**rps26l (40S ribosomal protein S26) in Danio rerio**

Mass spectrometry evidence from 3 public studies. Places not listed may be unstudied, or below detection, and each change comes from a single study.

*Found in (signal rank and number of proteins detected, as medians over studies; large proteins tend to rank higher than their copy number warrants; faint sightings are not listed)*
• liver: no. 820 of 5200 (1 study)
• larva: no. 480 of 1300 (1 study)

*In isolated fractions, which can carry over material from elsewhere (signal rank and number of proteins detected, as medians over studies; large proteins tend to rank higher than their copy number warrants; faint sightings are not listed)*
• lens, cortex: no. 180 of 1600 (1 study)
• lens, nucleus: no. 330 of 1500 (1 study)

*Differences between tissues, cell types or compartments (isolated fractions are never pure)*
• lens nucleus vs lens cortex — lens of adult wild-type AB zebrafish — 2.6x lower (n=3)